Drosophila melanogaster EG:8D8.4 protein (fs(1)N)

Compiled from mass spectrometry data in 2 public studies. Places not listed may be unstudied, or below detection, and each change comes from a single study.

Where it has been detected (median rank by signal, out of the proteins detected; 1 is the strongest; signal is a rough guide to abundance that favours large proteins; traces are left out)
- S2R+ cells [#2500 of 4200 (1 study)]

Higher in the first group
- Drosophila S2R+ cells; Fl(2)d knockdown vs lacZ control knockdown: 1.7-fold (n=4)

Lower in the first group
- adult female Drosophila melanogaster at day 4; Lsp2 RNAi vs lacZ RNAi control: 1.8-fold (n=6)